VIT – Vitrin in Bos taurus

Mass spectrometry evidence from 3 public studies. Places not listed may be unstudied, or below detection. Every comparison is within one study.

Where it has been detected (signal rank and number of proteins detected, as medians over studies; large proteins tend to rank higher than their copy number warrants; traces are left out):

  vitreous humor [rank 300 of 1200 (1 study)]

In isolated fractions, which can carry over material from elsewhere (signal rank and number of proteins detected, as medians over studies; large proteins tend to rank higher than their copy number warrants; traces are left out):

  bone, guanidine HCl extract [rank 91 of 620 (1 study)]
  articular cartilage, culture medium [rank 80 of 470 (1 study)]
  bone, hydroxylamine extract [rank 110 of 410 (1 study)]

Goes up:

  dexamethasone vs none, both with injury plus cytokines, in culture medium of knee articular cartilage explants from 1-2-week-old calves: 1.5× (n=3)

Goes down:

  TNFα/IL-6/sIL-6R cytokines vs untreated, in culture medium of knee articular cartilage explants from 1-2-week-old calves: 2.1× (n=3)